## Microglia from 6-month-old APP NL-G-F knock-in versus wild-type mice

Microglia were isolated by CD11b magnetic sorting from the cerebrum of 6-month-old App NL-G-F knock-in mice and age-matched wild-type mice. The knock-in allele carries a humanized amyloid-beta region with three familial Alzheimer mutations, giving amyloid plaques under the endogenous App promoter; by 6 months plaque deposition is under way.

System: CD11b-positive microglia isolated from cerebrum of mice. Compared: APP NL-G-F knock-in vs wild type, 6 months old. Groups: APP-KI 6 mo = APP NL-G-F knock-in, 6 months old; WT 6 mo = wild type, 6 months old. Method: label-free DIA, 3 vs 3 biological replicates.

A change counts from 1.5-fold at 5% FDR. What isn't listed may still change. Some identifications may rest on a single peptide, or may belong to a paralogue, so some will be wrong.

Of 5826 proteins compared, 98 were higher and 83 lower in “APP-KI 6 mo” than in “WT 6 mo”.

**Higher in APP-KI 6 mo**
  Itgax – Integrin alpha-X	29×, 3/3 agree
  Actr3b – Actin-related protein 3B	14×, 3/3 agree
  Fabp5 – Fatty acid-binding protein 5	13×, 3/3 agree
  Ankh – Mineralization regulator ANKH	12×, 3/3 agree
  Clec7a – C-type lectin domain family 7 member A	12×, 3/3 agree
  Fabp3 – Fatty acid-binding protein, heart	9.2×, 3/3 agree
  Baiap2 – BAR/IMD domain-containing adapter protein 2	8.2×, 3/3 agree
  Srgap3 – SLIT-ROBO Rho GTPase-activating protein 3	7.6×, 3/3 agree
  Tbc1d1 – TBC1 domain family member 1	7.1×, 3/3 agree
  Mfsd12 – Major facilitator superfamily domain-containing protein 12	5.8×, 3/3 agree
  Adss1 – Adenylosuccinate synthetase isozyme 1	5.8×, 3/3 agree
  Htra1 – Serine protease HTRA1	5.6×, 3/3 agree
  Acaca – Acetyl-CoA carboxylase 1	5.5×, 3/3 agree
  Cd74 – H-2 class II histocompatibility antigen gamma chain	4.9×, 3/3 agree
  Ifi204 – Interferon-activable protein 204	4.1×, 3/3 agree
  Pacsin1 – Protein kinase C and casein kinase substrate in neurons protein 1	4×, 3/3 agree
  Cd22 – B-cell receptor CD22	3.9×, 3/3 agree
  Nceh1 – Neutral cholesterol ester hydrolase 1	3.9×, 3/3 agree
  Lgals3 – Galectin-3	3.7×, 3/3 agree
  Psat1 – Phosphoserine aminotransferase	3.6×, 3/3 agree
  Capg – Macrophage-capping protein	3.5×, 3/3 agree
  Ifit2 – Interferon-induced protein with tetratricopeptide repeats 2	3.4×, 3/3 agree
  Cd63 – CD63 antigen	3.3×, 3/3 agree
  Mt1 – Metallothionein-1	3.1×, 3/3 agree
  Stat2 – Signal transducer and activator of transcription 2	3.1×, 3/3 agree
  Soat1 – Sterol O-acyltransferase 1	3×, 3/3 agree
  Haao – 3-hydroxyanthranilate 3,4-dioxygenase	2.9×, 3/3 agree
  Apoe – Apolipoprotein E	2.9×, 3/3 agree
  Tmem97 – Sigma intracellular receptor 2	2.9×, 3/3 agree
  Ddx31 – ATP-dependent DNA helicase DDX31	2.9×, 3/3 agree
  Fgf1 – Fibroblast growth factor 1	2.8×, 3/3 agree
  Crip1 – Cysteine-rich protein 1	2.7×, 3/3 agree
  Cntnap1 – Contactin-associated protein 1	2.7×, 3/3 agree
  Syngr3 – Synaptogyrin-3	2.5×, 3/3 agree
  Lgals3bp – Galectin-3-binding protein	2.4×, 3/3 agree
  Dnajb14 – DnaJ homolog subfamily B member 14	2.4×, 3/3 agree
  H2-Aa – H-2 class II histocompatibility antigen, A-B alpha chain	2.4×, 3/3 agree
  Slc17a7 – Vesicular glutamate transporter 1	2.3×, 3/3 agree
  Tmem205 – Transmembrane protein 205	2.3×, 3/3 agree
  Sp100 – Nuclear autoantigen Sp-100	2.2×, 3/3 agree
  Fuom – Fucose mutarotase	2.2×, 3/3 agree
  Prdx4 – Peroxiredoxin-4	2.1×, 3/3 agree
  Fkbp9 – Peptidyl-prolyl cis-trans isomerase FKBP9	2.1×, 3/3 agree
  Nucb2 – Nucleobindin-2	2.1×, 3/3 agree
  Anxa5 – Annexin A5	2×, 3/3 agree
  Mrto4 – mRNA turnover protein 4 homolog	2×, 3/3 agree
  Tm9sf1 – Transmembrane 9 superfamily member 1	2×, 3/3 agree
  Myh14 – Myosin-14	2×, 3/3 agree
  Milr1 – Allergin-1	2×, 3/3 agree
  Ephx1 – Epoxide hydrolase 1	2×, 3/3 agree
  Vat1 – Synaptic vesicle membrane protein VAT-1 homolog	2×, 3/3 agree
  Septin3 – Neuronal-specific septin-3	2×, 3/3 agree
  Eml2 – Echinoderm microtubule-associated protein-like 2	2×, 3/3 agree
  Fasn – Fatty acid synthase	2×, 3/3 agree
  Sv2b – Synaptic vesicle glycoprotein 2B	2×, 3/3 agree
  Ctsz – Cathepsin Z	2×, 3/3 agree
  Dgkz – Diacylglycerol kinase zeta	1.9×, 3/3 agree
  Aldh1b1 – Aldehyde dehydrogenase X, mitochondrial	1.9×, 3/3 agree
  Tecpr1 – Tectonin beta-propeller repeat-containing protein 1	1.9×, 3/3 agree
  Stat1 – Signal transducer and activator of transcription 1	1.9×, 3/3 agree
  Cd180 – CD180 antigen	1.9×, 3/3 agree
  Gys1 – Glycogen [starch] synthase, muscle	1.9×, 3/3 agree
  Fdps – Farnesyl pyrophosphate synthase	1.8×, 3/3 agree
  Gpr84 – G-protein coupled receptor 84	1.8×, 3/3 agree
  Syngr1 – Synaptogyrin-1	1.8×, 3/3 agree
  Gvin1 – Interferon-induced very large GTPase 1	1.8×, 3/3 agree
  Dkc1 – H/ACA ribonucleoprotein complex subunit DKC1	1.7×, 3/3 agree
  Cstb – Cystatin-B	1.7×, 3/3 agree
  Hmox1 – Heme oxygenase 1	1.7×, 3/3 agree
  Atp6v0c – V-type proton ATPase 16 kDa proteolipid subunit c	1.7×, 3/3 agree
  Got1 – Aspartate aminotransferase, cytoplasmic	1.7×, 3/3 agree
  Tmem167a – Protein kish-A	1.7×, 3/3 agree
  Fbxl14 – F-box/LRR-repeat protein 14	1.7×, 3/3 agree
  Mpeg1 – Macrophage-expressed gene 1 protein	1.7×, 3/3 agree
  Dhcr7 – 7-dehydrocholesterol reductase	1.7×, 3/3 agree
  Hexa – Beta-hexosaminidase subunit alpha	1.7×, 3/3 agree
  Gde1 – Glycerophosphodiester phosphodiesterase 1	1.7×, 3/3 agree
  Cd68 – Macrosialin	1.6×, 3/3 agree
  Krtcap2 – Dolichyl-diphosphooligosaccharide--protein glycosyltransferase subunit KCP2	1.6×, 3/3 agree
  H1-1 – Histone H1.1	1.6×, 3/3 agree
  Plgrkt – Plasminogen receptor (KT)	1.6×, 3/3 agree
  Atp6ap1 – V-type proton ATPase subunit S1	1.6×, 3/3 agree
  Tpd52 – Tumor protein D52	1.6×, 3/3 agree
  Ttf2 – Transcription termination factor 2	1.6×, 3/3 agree
  Tubb6 – Tubulin beta-6 chain	1.6×, 3/3 agree
  Pfkl – ATP-dependent 6-phosphofructokinase, liver type	1.6×, 3/3 agree
  Tlr2 – Toll-like receptor 2	1.6×, 3/3 agree
  Tspo – Translocator protein	1.6×, 3/3 agree
  Rer1 – Protein RER1	1.6×, 3/3 agree
  Gsn – Gelsolin	1.6×, 3/3 agree
  Gsto1 – Glutathione S-transferase omega-1	1.6×, 3/3 agree
  Rpl29 – Large ribosomal subunit protein eL29	1.6×, 3/3 agree
  Papss1 – Bifunctional 3'-phosphoadenosine 5'-phosphosulfate synthase 1	1.6×, 3/3 agree
  Tm9sf4 – Transmembrane 9 superfamily member 4	1.6×, 3/3 agree
  Pkm – Pyruvate kinase PKM	1.5×, 3/3 agree
  Mthfd1l – Monofunctional C1-tetrahydrofolate synthase, mitochondrial	1.5×, 3/3 agree
  Sec23ip – SEC23-interacting protein	1.5×, 3/3 agree
  Pfas – Phosphoribosylformylglycinamidine synthase	1.5×, 3/3 agree

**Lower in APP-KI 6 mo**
  Fads2 – Acyl-CoA 6-desaturase	7.6×, 2/2 agree
  Tmsb4x – Thymosin beta-4	3.9×, 3/3 agree
  Syt2 – Synaptotagmin-2	3.7×, 3/3 agree
  B3galnt1 – UDP-GalNAc:beta-1,3-N-acetylgalactosaminyltransferase 1	3.6×, 3/3 agree
  Siglec12 – Sialic acid-binding Ig-like lectin 12	3.4×, 3/3 agree
  Trp53i11 – Tumor protein p53-inducible protein 11	2.9×, 3/3 agree
  P2ry12 – P2Y purinoceptor 12	2.9×, 3/3 agree
  Adrb2 – Beta-2 adrenergic receptor	2.7×, 3/3 agree
  Lpl – Lipoprotein lipase	2.7×, 3/3 agree
  Ppig – Peptidyl-prolyl cis-trans isomerase G	2.3×, 3/3 agree
  Tagln – Transgelin	2.3×, 3/3 agree
  H2bc7/H2bc3/H2bc12/… – Histone H2B type 1-F/J/L	2.3×, 3/3 agree
  Cx3cl1 – Fractalkine	2.2×, 3/3 agree
  H3-5/H3-3a – Histone H3.3C	2.1×, 3/3 agree
  Slc40a1 – Ferroportin	2.1×, 3/3 agree
  Mx1 – Interferon-induced GTP-binding protein Mx1	2×, 3/3 agree
  Spock2 – Testican-2	2×, 3/3 agree
  Clstn3 – Calsyntenin-3	2×, 3/3 agree
  Serpini1 – Neuroserpin	2×, 3/3 agree
  H3c1 – Histone H3.1	2×, 3/3 agree
  Sparcl1 – SPARC-like protein 1	1.9×, 3/3 agree
  Lrrc25 – Leucine-rich repeat-containing protein 25	1.9×, 3/3 agree
  Fer – Tyrosine-protein kinase Fer	1.9×, 3/3 agree
  Crybb1 – Beta-crystallin B1	1.9×, 3/3 agree
  Mfge8 – Lactadherin	1.9×, 3/3 agree
  F13a1 – Coagulation factor XIII A chain	1.9×, 3/3 agree
  H4c1 – Histone H4	1.8×, 3/3 agree
  Grap – GRB2-related adapter protein	1.8×, 3/3 agree
  Cpne1 – Copine-1	1.8×, 3/3 agree
  Mink1 – Misshapen-like kinase 1	1.8×, 3/3 agree
  Fscn1 – Fascin	1.8×, 3/3 agree
  Pik3ap1 – Phosphoinositide 3-kinase adapter protein 1	1.8×, 3/3 agree
  Tgm2 – Protein-glutamine gamma-glutamyltransferase 2	1.7×, 3/3 agree
  Ifngr1 – Interferon gamma receptor 1	1.7×, 3/3 agree
  Adgre1 – Adhesion G protein-coupled receptor E1	1.7×, 3/3 agree
  Cpq – Carboxypeptidase Q	1.7×, 3/3 agree
  Entpd1 – Ectonucleoside triphosphate diphosphohydrolase 1	1.7×, 3/3 agree
  Tbc1d10b – TBC1 domain family member 10B	1.7×, 3/3 agree
  Tmem119 – Transmembrane protein 119	1.7×, 3/3 agree
  Gna15 – Guanine nucleotide-binding protein subunit alpha-15	1.7×, 3/3 agree
  Arsa – Arylsulfatase A	1.7×, 3/3 agree
  Snx18 – Sorting nexin-18	1.7×, 3/3 agree
  Sqor – Sulfide:quinone oxidoreductase, mitochondrial	1.7×, 3/3 agree
  Clstn1 – Calsyntenin-1	1.7×, 3/3 agree
  Actn1 – Alpha-actinin-1	1.7×, 3/3 agree
  Pnp – Purine nucleoside phosphorylase	1.7×, 3/3 agree
  Gpr34 – Probable G-protein coupled receptor 34	1.7×, 3/3 agree
  Wdfy2 – WD repeat and FYVE domain-containing protein 2	1.7×, 3/3 agree
  Cbr2 – Carbonyl reductase [NADPH] 2	1.7×, 3/3 agree
  Ube2a – Ubiquitin-conjugating enzyme E2 A	1.7×, 3/3 agree
  Gna13 – Guanine nucleotide-binding protein subunit alpha-13	1.7×, 3/3 agree
  Cdk1 – Cyclin-dependent kinase 1	1.6×, 3/3 agree
  Pdlim4 – PDZ and LIM domain protein 4	1.6×, 3/3 agree
  Gna12 – Guanine nucleotide-binding protein subunit alpha-12	1.6×, 3/3 agree
  Plekho1 – Pleckstrin homology domain-containing family O member 1	1.6×, 3/3 agree
  Lpcat2 – Lysophosphatidylcholine acyltransferase 2	1.6×, 3/3 agree
  Arrb2 – Beta-arrestin-2	1.6×, 3/3 agree
  Ralb – Ras-related protein Ral-B	1.6×, 3/3 agree
  Pdlim5 – PDZ and LIM domain protein 5	1.6×, 3/3 agree
  Srgap2 – SLIT-ROBO Rho GTPase-activating protein 2	1.6×, 3/3 agree
  Adap2 – Arf-GAP with dual PH domain-containing protein 2	1.6×, 3/3 agree
  Epb41l2 – Band 4.1-like protein 2	1.6×, 3/3 agree
  Pik3r5 – Phosphoinositide 3-kinase regulatory subunit 5	1.6×, 3/3 agree
  Commd6 – COMM domain-containing protein 6	1.6×, 3/3 agree
  Slc2a5 – Solute carrier family 2, facilitated glucose transporter member 5	1.6×, 3/3 agree
  Ckm – Creatine kinase M-type	1.6×, 3/3 agree
  Naaa – N-acylethanolamine-hydrolyzing acid amidase	1.6×, 3/3 agree
  Phyhd1 – Phytanoyl-CoA dioxygenase domain-containing protein 1	1.6×, 3/3 agree
  Hras – GTPase HRas	1.6×, 3/3 agree
  Dok3 – Docking protein 3	1.6×, 3/3 agree
  Gab1 – GRB2-associated-binding protein 1	1.6×, 3/3 agree
  Slmap – Sarcolemmal membrane-associated protein	1.6×, 3/3 agree
  Dip2b – Disco-interacting protein 2 homolog B	1.6×, 3/3 agree
  Lyn – Tyrosine-protein kinase Lyn	1.5×, 3/3 agree
  Itgav – Integrin alpha-V	1.5×, 3/3 agree
  Rps6ka1 – Ribosomal protein S6 kinase alpha-1	1.5×, 3/3 agree
  Pip4k2a – Phosphatidylinositol 5-phosphate 4-kinase type-2 alpha	1.5×, 3/3 agree
  Ide – Insulin-degrading enzyme	1.5×, 3/3 agree
  Epha2 – Ephrin type-A receptor 2	1.5×, 3/3 agree
  Synj2bp – Synaptojanin-2-binding protein	1.5×, 3/3 agree
  Prkcd – Protein kinase C delta type	1.5×, 3/3 agree
  Prpf8 – Pre-mRNA-processing-splicing factor 8	1.5×, 3/3 agree
  Cx3cr1 – CX3C chemokine receptor 1	1.5×, 3/3 agree

Increases in Itgax (CD11c), Fabp5, Clec7a, Cd74, Apoe, Lgals3 and Cd63 match the disease-associated microglial state seen around amyloid plaques. The homeostatic receptors P2ry12 and Gpr34 are lower.